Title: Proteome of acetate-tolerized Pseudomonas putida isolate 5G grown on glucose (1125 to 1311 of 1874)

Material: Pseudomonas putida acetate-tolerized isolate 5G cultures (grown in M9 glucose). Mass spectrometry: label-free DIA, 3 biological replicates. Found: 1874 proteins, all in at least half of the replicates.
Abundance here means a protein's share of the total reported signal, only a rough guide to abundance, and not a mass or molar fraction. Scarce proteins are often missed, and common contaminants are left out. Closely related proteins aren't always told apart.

{"rank": 1125, "gene": "PP_4923", "protein": "Outer membrane efflux protein", "abundance (ppm)": 88, "detected_in": "3/3"}
{"rank": 1126, "gene": "smpB", "protein": "SsrA-binding protein", "abundance (ppm)": 87, "detected_in": "3/3"}
{"rank": 1127, "gene": "hisI", "protein": "Phosphoribosyl-AMP cyclohydrolase", "abundance (ppm)": 87, "detected_in": "3/3"}
{"rank": 1128, "gene": "PP_1898", "protein": "MotA/TolQ/ExbB proton channel family protein", "abundance (ppm)": 87, "detected_in": "3/3"}
{"rank": 1129, "gene": "PP_4197", "protein": "Transcriptional regulator, GntR family", "abundance (ppm)": 87, "detected_in": "3/3"}
{"rank": 1130, "gene": "PP_1143", "protein": "3-hydroxyisobutyrate dehydrogenase family protein", "abundance (ppm)": 87, "detected_in": "3/3"}
{"rank": 1131, "gene": "PP_1666", "protein": "DUF2066 domain-containing protein", "abundance (ppm)": 87, "detected_in": "3/3"}
{"rank": 1132, "gene": "PP_2487", "protein": "Aldehyde dehydrogenase family protein", "abundance (ppm)": 87, "detected_in": "3/3"}
{"rank": 1133, "gene": "fkpB", "protein": "Peptidyl-prolyl cis-trans isomerase", "abundance (ppm)": 86, "detected_in": "3/3"}
{"rank": 1134, "gene": "PP_1068", "protein": "Amino acid ABC transporter, ATP-binding protein", "abundance (ppm)": 86, "detected_in": "3/3"}
{"rank": 1135, "gene": "hisF", "protein": "Imidazole glycerol phosphate synthase subunit HisF", "abundance (ppm)": 86, "detected_in": "3/3"}
{"rank": 1136, "gene": "PP_3547", "protein": "Oxidoreductase, short chain dehydrogenase/reductase family", "abundance (ppm)": 86, "detected_in": "3/3"}
{"rank": 1137, "gene": "pepP", "protein": "Aminopeptidase P II", "abundance (ppm)": 86, "detected_in": "3/3"}
{"rank": 1138, "gene": "phoU", "protein": "Phosphate-specific transport system accessory protein PhoU", "abundance (ppm)": 86, "detected_in": "3/3"}
{"rank": 1139, "gene": "PP_4065", "protein": "3-methylcrotonyl-CoA carboxylase, beta subunit, putative", "abundance (ppm)": 86, "detected_in": "3/3"}
{"rank": 1140, "gene": "rimM", "protein": "Ribosome maturation factor RimM", "abundance (ppm)": 85, "detected_in": "3/3"}
{"rank": 1141, "gene": "hsdR", "protein": "Type I restriction-modification system, R subunit", "abundance (ppm)": 85, "detected_in": "3/3"}
{"rank": 1142, "gene": "ycgR", "protein": "Flagellar brake protein YcgR", "abundance (ppm)": 85, "detected_in": "3/3"}
{"rank": 1143, "gene": "PP_1190", "protein": "DUF1456 family protein", "abundance (ppm)": 85, "detected_in": "3/3"}
{"rank": 1144, "gene": "PP_0788", "protein": "Thymidine phosphorylase", "abundance (ppm)": 85, "detected_in": "3/3"}
{"rank": 1145, "gene": "nuoH", "protein": "NADH-quinone oxidoreductase subunit H", "abundance (ppm)": 85, "detected_in": "3/3"}
{"rank": 1146, "gene": "gloB", "protein": "Hydroxyacylglutathione hydrolase", "abundance (ppm)": 85, "detected_in": "3/3"}
{"rank": 1147, "gene": "PP_5100", "protein": "dITP/XTP pyrophosphatase", "abundance (ppm)": 85, "detected_in": "3/3"}
{"rank": 1148, "gene": "PP_1313", "protein": "Transcriptional regulator, AraC family", "abundance (ppm)": 84, "detected_in": "3/3"}
{"rank": 1149, "gene": "paaH", "protein": "3-hydroxybutyryl-CoA dehydrogenase", "abundance (ppm)": 84, "detected_in": "3/3"}
{"rank": 1150, "gene": "PP_2233", "protein": "Hydrolase, isochorismatase family", "abundance (ppm)": 84, "detected_in": "3/3"}
{"rank": 1151, "gene": "PP_2827", "protein": "Alcohol dehydrogenase, zinc-containing", "abundance (ppm)": 84, "detected_in": "3/3"}
{"rank": 1152, "gene": "PP_1793", "protein": "Glycosyl transferase, group 2 family protein", "abundance (ppm)": 84, "detected_in": "3/3"}
{"rank": 1153, "gene": "PP_1516", "protein": "RND membrane fusion protein", "abundance (ppm)": 83, "detected_in": "3/3"}
{"rank": 1154, "gene": "prmA", "protein": "Ribosomal protein L11 methyltransferase", "abundance (ppm)": 83, "detected_in": "3/3"}
{"rank": 1155, "gene": "PP_3019", "protein": "Carbon-nitrogen hydrolase family protein", "abundance (ppm)": 83, "detected_in": "3/3"}
{"rank": 1156, "gene": "PP_5258", "protein": "Aldehyde dehydrogenase family protein", "abundance (ppm)": 83, "detected_in": "3/3"}
{"rank": 1157, "gene": "ccmE", "protein": "Cytochrome c-type biogenesis protein CcmE", "abundance (ppm)": 83, "detected_in": "3/3"}
{"rank": 1158, "gene": "PP_1184", "protein": "Dienelactone hydrolase family protein", "abundance (ppm)": 82, "detected_in": "3/3"}
{"rank": 1159, "gene": "ptsN", "protein": "Phosphotransferase system, nitrogen regulatory IIA protein", "abundance (ppm)": 82, "detected_in": "3/3"}
{"rank": 1160, "gene": "PP_2223", "protein": "Uncharacterized protein", "abundance (ppm)": 82, "detected_in": "3/3"}
{"rank": 1161, "gene": "glgB", "protein": "1,4-alpha-glucan branching enzyme GlgB", "abundance (ppm)": 82, "detected_in": "3/3"}
{"rank": 1162, "gene": "lptC", "protein": "Lipopolysaccharide export system protein LptC", "abundance (ppm)": 82, "detected_in": "3/3"}
{"rank": 1163, "gene": "PP_1207", "protein": "HIT domain-containing protein", "abundance (ppm)": 82, "detected_in": "3/3"}
{"rank": 1164, "gene": "dut", "protein": "Deoxyuridine 5'-triphosphate nucleotidohydrolase", "abundance (ppm)": 82, "detected_in": "3/3"}
{"rank": 1165, "gene": "PP_1070", "protein": "Amino acid ABC transporter, permease protein", "abundance (ppm)": 82, "detected_in": "3/3"}
{"rank": 1166, "gene": "thiO", "protein": "Glycine oxidase", "abundance (ppm)": 82, "detected_in": "3/3"}
{"rank": 1167, "gene": "PP_5345", "protein": "Acetyltransferase, GNAT family", "abundance (ppm)": 81, "detected_in": "3/3"}
{"rank": 1168, "gene": "cmoA", "protein": "Carboxy-S-adenosyl-L-methionine synthase", "abundance (ppm)": 81, "detected_in": "3/3"}
{"rank": 1169, "gene": "PP_0858", "protein": "Aminotransferase, class I", "abundance (ppm)": 81, "detected_in": "3/3"}
{"rank": 1170, "gene": "PP_0020", "protein": "Uncharacterized protein", "abundance (ppm)": 81, "detected_in": "3/3"}
{"rank": 1171, "gene": "PP_3904", "protein": "Uncharacterized protein", "abundance (ppm)": 81, "detected_in": "3/3"}
{"rank": 1172, "gene": "PP_1998", "protein": "Cell division protein", "abundance (ppm)": 81, "detected_in": "3/3"}
{"rank": 1173, "gene": "PP_4018", "protein": "Acetyltransferase, GNAT family", "abundance (ppm)": 81, "detected_in": "3/3"}
{"rank": 1174, "gene": "dusA", "protein": "tRNA-dihydrouridine(20/20a) synthase", "abundance (ppm)": 80, "detected_in": "3/3"}
{"rank": 1175, "gene": "PP_3644", "protein": "Monooxygenase subunit, putative", "abundance (ppm)": 80, "detected_in": "3/3"}
{"rank": 1176, "gene": "rbsB", "protein": "Ribose ABC transporter, periplasmic ribose-binding protein", "abundance (ppm)": 80, "detected_in": "3/3"}
{"rank": 1177, "gene": "rmd", "protein": "Oxidoreductase Rmd", "abundance (ppm)": 80, "detected_in": "3/3"}
{"rank": 1178, "gene": "queC", "protein": "7-cyano-7-deazaguanine synthase", "abundance (ppm)": 80, "detected_in": "3/3"}
{"rank": 1179, "gene": "minC", "protein": "Probable septum site-determining protein MinC", "abundance (ppm)": 80, "detected_in": "3/3"}
{"rank": 1180, "gene": "waaF", "protein": "Heptosyltransferase II", "abundance (ppm)": 80, "detected_in": "3/3"}
{"rank": 1181, "gene": "rnd", "protein": "Ribonuclease D", "abundance (ppm)": 79, "detected_in": "3/3"}
{"rank": 1182, "gene": "PP_4053", "protein": "Glycosyl hydrolase, putative", "abundance (ppm)": 79, "detected_in": "3/3"}
{"rank": 1183, "gene": "PP_5165", "protein": "Lipoprotein, putative", "abundance (ppm)": 79, "detected_in": "3/3"}
{"rank": 1184, "gene": "PP_3827", "protein": "Nitronate monooxygenase", "abundance (ppm)": 79, "detected_in": "3/3"}
{"rank": 1185, "gene": "PP_1502", "protein": "OmpA family protein", "abundance (ppm)": 79, "detected_in": "3/3"}
{"rank": 1186, "gene": "PP_0742", "protein": "Renalase", "abundance (ppm)": 79, "detected_in": "3/3"}
{"rank": 1187, "gene": "PP_4961", "protein": "Lipoprotein, putative", "abundance (ppm)": 79, "detected_in": "3/3"}
{"rank": 1188, "gene": "ubiF", "protein": "2-octaprenyl-3-methyl-6-methoxy-1,4-benzoquinol hydroxylase", "abundance (ppm)": 78, "detected_in": "3/3"}
{"rank": 1189, "gene": "metR-1", "protein": "Transcriptional activator MetR", "abundance (ppm)": 78, "detected_in": "3/3"}
{"rank": 1190, "gene": "PP_4150", "protein": "Peptide ABC transporter, ATP-binding protein", "abundance (ppm)": 78, "detected_in": "3/3"}
{"rank": 1191, "gene": "aroK", "protein": "Shikimate kinase", "abundance (ppm)": 77, "detected_in": "3/3"}
{"rank": 1192, "gene": "PP_4857", "protein": "Uncharacterized protein YhjG", "abundance (ppm)": 77, "detected_in": "3/3"}
{"rank": 1193, "gene": "adh", "protein": "2,3-butanediol dehydrogenase", "abundance (ppm)": 77, "detected_in": "3/3"}
{"rank": 1194, "gene": "PP_3804", "protein": "Metal ABC transporter substrate-binding protein", "abundance (ppm)": 77, "detected_in": "3/3"}
{"rank": 1195, "gene": "pdxJ", "protein": "Pyridoxine 5'-phosphate synthase", "abundance (ppm)": 76, "detected_in": "3/3"}
{"rank": 1196, "gene": "PP_0490", "protein": "Formate dehydrogenase, iron-sulfur subunit", "abundance (ppm)": 76, "detected_in": "3/3"}
{"rank": 1197, "gene": "PP_3989", "protein": "DNA-cytosine methyltransferase", "abundance (ppm)": 76, "detected_in": "3/3"}
{"rank": 1198, "gene": "cti", "protein": "Esterified fatty acid cis/trans isomerase", "abundance (ppm)": 76, "detected_in": "3/3"}
{"rank": 1199, "gene": "ruvB", "protein": "Holliday junction branch migration complex subunit RuvB", "abundance (ppm)": 76, "detected_in": "3/3"}
{"rank": 1200, "gene": "PP_0423", "protein": "BPL/LPL catalytic domain-containing protein", "abundance (ppm)": 76, "detected_in": "3/3"}
{"rank": 1201, "gene": "PP_1104", "protein": "AotO-related protein", "abundance (ppm)": 76, "detected_in": "3/3"}
{"rank": 1202, "gene": "PP_0215", "protein": "Response regulator", "abundance (ppm)": 75, "detected_in": "3/3"}
{"rank": 1203, "gene": "PP_2907", "protein": "DNA-binding response regulator", "abundance (ppm)": 75, "detected_in": "3/3"}
{"rank": 1204, "gene": "engB", "protein": "Probable GTP-binding protein EngB", "abundance (ppm)": 75, "detected_in": "3/3"}
{"rank": 1205, "gene": "nuoE", "protein": "NADH dehydrogenase I, E subunit", "abundance (ppm)": 75, "detected_in": "3/3"}
{"rank": 1206, "gene": "hpd", "protein": "4-hydroxyphenylpyruvate dioxygenase", "abundance (ppm)": 75, "detected_in": "3/3"}
{"rank": 1207, "gene": "PP_2129", "protein": "MOSC domain-containing protein", "abundance (ppm)": 75, "detected_in": "3/3"}
{"rank": 1208, "gene": "epd", "protein": "D-erythrose-4-phosphate dehydrogenase", "abundance (ppm)": 75, "detected_in": "3/3"}
{"rank": 1209, "gene": "PP_5090", "protein": "Cell division protein", "abundance (ppm)": 74, "detected_in": "3/3"}
{"rank": 1210, "gene": "rhlB", "protein": "ATP-dependent RNA helicase RhlB", "abundance (ppm)": 74, "detected_in": "3/3"}
{"rank": 1211, "gene": "PP_4313", "protein": "Peptidyl-prolyl cis-trans isomerase", "abundance (ppm)": 74, "detected_in": "3/3"}
{"rank": 1212, "gene": "cpoB", "protein": "Cell division coordinator CpoB", "abundance (ppm)": 74, "detected_in": "3/3"}
{"rank": 1213, "gene": "coaE", "protein": "Dephospho-CoA kinase", "abundance (ppm)": 74, "detected_in": "3/3"}
{"rank": 1214, "gene": "PP_3706", "protein": "ATP-grasp fold RimK-type domain-containing protein", "abundance (ppm)": 74, "detected_in": "3/3"}
{"rank": 1215, "gene": "rsgA", "protein": "Small ribosomal subunit biogenesis GTPase RsgA", "abundance (ppm)": 73, "detected_in": "3/3"}
{"rank": 1216, "gene": "cysP", "protein": "Sulfate ABC transporter, periplasmic sulfate-binding protein", "abundance (ppm)": 73, "detected_in": "3/3"}
{"rank": 1217, "gene": "fadD2", "protein": "Long-chain-fatty-acid--CoA ligase", "abundance (ppm)": 73, "detected_in": "3/3"}
{"rank": 1218, "gene": "selB", "protein": "Selenocysteine-specific translation elongation factor", "abundance (ppm)": 73, "detected_in": "3/3"}
{"rank": 1219, "gene": "aroQ1", "protein": "3-dehydroquinate dehydratase 1", "abundance (ppm)": 73, "detected_in": "3/3"}
{"rank": 1220, "gene": "dapF", "protein": "Diaminopimelate epimerase", "abundance (ppm)": 72, "detected_in": "3/3"}
{"rank": 1221, "gene": "gmhA", "protein": "Phosphoheptose isomerase", "abundance (ppm)": 72, "detected_in": "3/3"}
{"rank": 1222, "gene": "cdsA", "protein": "Phosphatidate cytidylyltransferase", "abundance (ppm)": 72, "detected_in": "3/3"}
{"rank": 1223, "gene": "astE", "protein": "Succinylglutamate desuccinylase", "abundance (ppm)": 72, "detected_in": "3/3"}
{"rank": 1224, "gene": "PP_2307", "protein": "CHAD domain-containing protein", "abundance (ppm)": 72, "detected_in": "3/3"}
{"rank": 1225, "gene": "PP_1865", "protein": "ISPpu8, transposase", "abundance (ppm)": 72, "detected_in": "3/3"}
{"rank": 1226, "gene": "surE", "protein": "5'-nucleotidase SurE", "abundance (ppm)": 72, "detected_in": "3/3"}
{"rank": 1227, "gene": "PP_3497", "protein": "Peptidase, U32 family", "abundance (ppm)": 72, "detected_in": "3/3"}
{"rank": 1228, "gene": "PP_3796", "protein": "L-ornithine N5-oxygenase", "abundance (ppm)": 72, "detected_in": "3/3"}
{"rank": 1229, "gene": "PP_5120", "protein": "Aldehyde dehydrogenase", "abundance (ppm)": 72, "detected_in": "3/3"}
{"rank": 1230, "gene": "braG", "protein": "Branched-chain amino acid ABC transporter, ATP-binding protein", "abundance (ppm)": 72, "detected_in": "3/3"}
{"rank": 1231, "gene": "PP_1261", "protein": "D-isomer specific 2-hydroxyacid dehydrogenase family protein", "abundance (ppm)": 71, "detected_in": "3/3"}
{"rank": 1232, "gene": "tauD", "protein": "Alpha-ketoglutarate-dependent taurine dioxygenase", "abundance (ppm)": 71, "detected_in": "3/3"}
{"rank": 1233, "gene": "PP_2444", "protein": "Transcriptional regulator, LysR family", "abundance (ppm)": 71, "detected_in": "2/3"}
{"rank": 1234, "gene": "ubiH", "protein": "2-octaprenyl-6-methoxyphenyl hydroxylase", "abundance (ppm)": 71, "detected_in": "3/3"}
{"rank": 1235, "gene": "ispA", "protein": "Geranyltranstransferase", "abundance (ppm)": 71, "detected_in": "3/3"}
{"rank": 1236, "gene": "PP_1353", "protein": "Small-conductance mechanosensitive channel", "abundance (ppm)": 70, "detected_in": "3/3"}
{"rank": 1237, "gene": "PP_3680", "protein": "OLD protein-like TOPRIM domain-containing protein", "abundance (ppm)": 70, "detected_in": "3/3"}
{"rank": 1238, "gene": "sdhE", "protein": "FAD assembly factor SdhE", "abundance (ppm)": 69, "detected_in": "3/3"}
{"rank": 1239, "gene": "exbB", "protein": "Ferric siderophore transport system protein ExbB", "abundance (ppm)": 69, "detected_in": "3/3"}
{"rank": 1240, "gene": "PP_4633", "protein": "SMc04008-like domain-containing protein", "abundance (ppm)": 69, "detected_in": "3/3"}
{"rank": 1241, "gene": "PP_3742", "protein": "Glutathione S-transferase family protein", "abundance (ppm)": 69, "detected_in": "3/3"}
{"rank": 1242, "gene": "lpdV", "protein": "Dihydrolipoyl dehydrogenase", "abundance (ppm)": 69, "detected_in": "3/3"}
{"rank": 1243, "gene": "PP_1128", "protein": "OmpA family protein", "abundance (ppm)": 68, "detected_in": "3/3"}
{"rank": 1244, "gene": "PP_1499", "protein": "Flavohemoglobin expression-modulating QEGLA motif protein", "abundance (ppm)": 68, "detected_in": "3/3"}
{"rank": 1245, "gene": "estB", "protein": "Carboxylesterase", "abundance (ppm)": 68, "detected_in": "3/3"}
{"rank": 1246, "gene": "lpxD", "protein": "UDP-3-O-acylglucosamine N-acyltransferase", "abundance (ppm)": 68, "detected_in": "3/3"}
{"rank": 1247, "gene": "PP_2874", "protein": "Uncharacterized protein", "abundance (ppm)": 68, "detected_in": "3/3"}
{"rank": 1248, "gene": "trxC", "protein": "Thioredoxin 2", "abundance (ppm)": 68, "detected_in": "3/3"}
{"rank": 1249, "gene": "PP_4594", "protein": "Cystathionine gamma-synthase, putative", "abundance (ppm)": 68, "detected_in": "3/3"}
{"rank": 1250, "gene": "PP_2449", "protein": "SPOR domain-containing protein", "abundance (ppm)": 68, "detected_in": "3/3"}
{"rank": 1251, "gene": "recG", "protein": "ATP-dependent DNA helicase RecG", "abundance (ppm)": 68, "detected_in": "3/3"}
{"rank": 1252, "gene": "sodA", "protein": "Superoxide dismutase", "abundance (ppm)": 67, "detected_in": "3/3"}
{"rank": 1253, "gene": "PP_0971", "protein": "SnoaL-like domain-containing protein", "abundance (ppm)": 67, "detected_in": "3/3"}
{"rank": 1254, "gene": "PP_4315", "protein": "Phenazine biosynthesis protein, PhzF family", "abundance (ppm)": 67, "detected_in": "3/3"}
{"rank": 1255, "gene": "PP_0500", "protein": "dTDP-4-rhamnose reductase-related protein", "abundance (ppm)": 67, "detected_in": "3/3"}
{"rank": 1256, "gene": "aruF", "protein": "Arginine N-succinyltransferase", "abundance (ppm)": 67, "detected_in": "3/3"}
{"rank": 1257, "gene": "PP_1122", "protein": "OmpA family protein", "abundance (ppm)": 67, "detected_in": "3/3"}
{"rank": 1258, "gene": "PP_1412", "protein": "Enoyl-CoA hydratase/isomerase family protein", "abundance (ppm)": 67, "detected_in": "3/3"}
{"rank": 1259, "gene": "murG", "protein": "UDP-N-acetylglucosamine--N-acetylmuramyl-(pentapeptide) pyrophosphoryl-undecaprenol N-acetylglucosamine transferase", "abundance (ppm)": 67, "detected_in": "3/3"}
{"rank": 1260, "gene": "maf-2", "protein": "7-methyl-GTP pyrophosphatase", "abundance (ppm)": 67, "detected_in": "3/3"}
{"rank": 1261, "gene": "tesB", "protein": "Acyl-CoA thioesterase II", "abundance (ppm)": 67, "detected_in": "3/3"}
{"rank": 1262, "gene": "PP_4620", "protein": "Fumarylacetoacetase", "abundance (ppm)": 67, "detected_in": "3/3"}
{"rank": 1263, "gene": "PP_0743", "protein": "Conserved protein with NAD(P)-binding Rossmann-fold domain", "abundance (ppm)": 67, "detected_in": "3/3"}
{"rank": 1264, "gene": "hemC", "protein": "Porphobilinogen deaminase", "abundance (ppm)": 67, "detected_in": "3/3"}
{"rank": 1265, "gene": "PP_3825", "protein": "DUF1883 domain-containing protein", "abundance (ppm)": 66, "detected_in": "3/3"}
{"rank": 1266, "gene": "PP_0707", "protein": "Membrane protein, putative", "abundance (ppm)": 66, "detected_in": "3/3"}
{"rank": 1267, "gene": "PP_5331", "protein": "Long-chain acyl-CoA thioester hydrolase family protein", "abundance (ppm)": 66, "detected_in": "3/3"}
{"rank": 1268, "gene": "cobI", "protein": "Precorrin-2 C20-methyltransferase", "abundance (ppm)": 65, "detected_in": "3/3"}
{"rank": 1269, "gene": "PP_1964", "protein": "Deoxynucleotide monophosphate kinase, putative", "abundance (ppm)": 65, "detected_in": "3/3"}
{"rank": 1270, "gene": "PP_0919", "protein": "ATPase", "abundance (ppm)": 65, "detected_in": "3/3"}
{"rank": 1271, "gene": "pprA", "protein": "Alginate biosynthesis protein PprA", "abundance (ppm)": 65, "detected_in": "3/3"}
{"rank": 1272, "gene": "PP_1120", "protein": "Uncharacterized protein", "abundance (ppm)": 65, "detected_in": "3/3"}
{"rank": 1273, "gene": "PP_3377", "protein": "2-ketogluconate transporter, putative", "abundance (ppm)": 65, "detected_in": "3/3"}
{"rank": 1274, "gene": "folC", "protein": "Folylpolyglutamate synthetase", "abundance (ppm)": 65, "detected_in": "3/3"}
{"rank": 1275, "gene": "waaP", "protein": "Lipopolysaccharide core heptose(I) kinase", "abundance (ppm)": 65, "detected_in": "3/3"}
{"rank": 1276, "gene": "PP_5365", "protein": "Cyclopropane-fatty-acyl-phospholipid synthase, putative", "abundance (ppm)": 64, "detected_in": "3/3"}
{"rank": 1277, "gene": "gacA", "protein": "DNA-binding response regulator GacA", "abundance (ppm)": 64, "detected_in": "3/3"}
{"rank": 1278, "gene": "PP_4562", "protein": "Uncharacterized protein", "abundance (ppm)": 64, "detected_in": "3/3"}
{"rank": 1279, "gene": "PP_5279", "protein": "(S)-ureidoglycine aminohydrolase cupin domain-containing protein", "abundance (ppm)": 64, "detected_in": "3/3"}
{"rank": 1280, "gene": "PP_3504", "protein": "DUF1652 domain-containing protein", "abundance (ppm)": 64, "detected_in": "3/3"}
{"rank": 1281, "gene": "tolR", "protein": "Biopolymer transport protein TolR", "abundance (ppm)": 64, "detected_in": "3/3"}
{"rank": 1282, "gene": "tauA", "protein": "Taurine ABC transporter, periplasmic taurine-binding protein", "abundance (ppm)": 64, "detected_in": "3/3"}
{"rank": 1283, "gene": "petB", "protein": "Cytochrome b", "abundance (ppm)": 63, "detected_in": "3/3"}
{"rank": 1284, "gene": "cobJ", "protein": "Precorrin-3B C17-methyltransferase", "abundance (ppm)": 63, "detected_in": "3/3"}
{"rank": 1285, "gene": "PP_1842", "protein": "Glutamine amidotransferase, class I", "abundance (ppm)": 63, "detected_in": "3/3"}
{"rank": 1286, "gene": "PP_3720", "protein": "NAD(P)H quinone oxidoreductase, putative", "abundance (ppm)": 63, "detected_in": "3/3"}
{"rank": 1287, "gene": "gmk", "protein": "Guanylate kinase", "abundance (ppm)": 63, "detected_in": "3/3"}
{"rank": 1288, "gene": "psd", "protein": "Phosphatidylserine decarboxylase proenzyme", "abundance (ppm)": 62, "detected_in": "3/3"}
{"rank": 1289, "gene": "PP_4066", "protein": "Enoyl-CoA hydratase, putative", "abundance (ppm)": 62, "detected_in": "3/3"}
{"rank": 1290, "gene": "PP_4363", "protein": "Sensor histidine kinase/response regulator", "abundance (ppm)": 62, "detected_in": "3/3"}
{"rank": 1291, "gene": "PP_1392", "protein": "NAD-binding protein, putative", "abundance (ppm)": 62, "detected_in": "3/3"}
{"rank": 1292, "gene": "PP_3361", "protein": "Aminotransferase, class III", "abundance (ppm)": 62, "detected_in": "3/3"}
{"rank": 1293, "gene": "PP_5212", "protein": "Oxidoreductase, iron-sulfur-binding", "abundance (ppm)": 62, "detected_in": "3/3"}
{"rank": 1294, "gene": "PP_2052", "protein": "Hydrolase, haloacid dehalogenase-like family", "abundance (ppm)": 62, "detected_in": "3/3"}
{"rank": 1295, "gene": "PP_4221", "protein": "Non-ribosomal peptide synthetase", "abundance (ppm)": 61, "detected_in": "3/3"}
{"rank": 1296, "gene": "PP_4213", "protein": "Dipeptidase, putative", "abundance (ppm)": 61, "detected_in": "3/3"}
{"rank": 1297, "gene": "PP_3140", "protein": "Glycosyl transferase, group 2 family protein", "abundance (ppm)": 61, "detected_in": "3/3"}
{"rank": 1298, "gene": "bioA", "protein": "Adenosylmethionine-8-amino-7-oxononanoate aminotransferase", "abundance (ppm)": 61, "detected_in": "3/3"}
{"rank": 1299, "gene": "phrB", "protein": "Deoxyribodipyrimidine photolyase", "abundance (ppm)": 61, "detected_in": "3/3"}
{"rank": 1300, "gene": "PP_0578", "protein": "Methyltransferase, putative", "abundance (ppm)": 61, "detected_in": "3/3"}
{"rank": 1301, "gene": "PP_3126", "protein": "Polysaccharide export protein, putative", "abundance (ppm)": 60, "detected_in": "3/3"}
{"rank": 1302, "gene": "PP_5154", "protein": "Oxidoreductase, FAD-binding, putative", "abundance (ppm)": 60, "detected_in": "3/3"}
{"rank": 1303, "gene": "PP_3506", "protein": "Magnesium chelatase, subunit ChII", "abundance (ppm)": 60, "detected_in": "3/3"}
{"rank": 1304, "gene": "xseB", "protein": "Exodeoxyribonuclease 7 small subunit", "abundance (ppm)": 60, "detected_in": "3/3"}
{"rank": 1305, "gene": "quiC1", "protein": "3-dehydroshikimate dehydratase", "abundance (ppm)": 59, "detected_in": "3/3"}
{"rank": 1306, "gene": "apaH", "protein": "Bis(5'-nucleosyl)-tetraphosphatase, symmetrical", "abundance (ppm)": 59, "detected_in": "3/3"}
{"rank": 1307, "gene": "mltB", "protein": "Membrane-bound lytic murein transglycosylase B", "abundance (ppm)": 59, "detected_in": "3/3"}
{"rank": 1308, "gene": "PP_0637", "protein": "ISPpu15, transposase Orf2", "abundance (ppm)": 59, "detected_in": "3/3"}
{"rank": 1309, "gene": "PP_4295", "protein": "Transcriptional regulator, TetR family", "abundance (ppm)": 59, "detected_in": "3/3"}
{"rank": 1310, "gene": "cobO", "protein": "Cob(I)alamin adenosyltransferase", "abundance (ppm)": 58, "detected_in": "3/3"}
{"rank": 1311, "gene": "rppH", "protein": "RNA pyrophosphohydrolase", "abundance (ppm)": 58, "detected_in": "3/3"}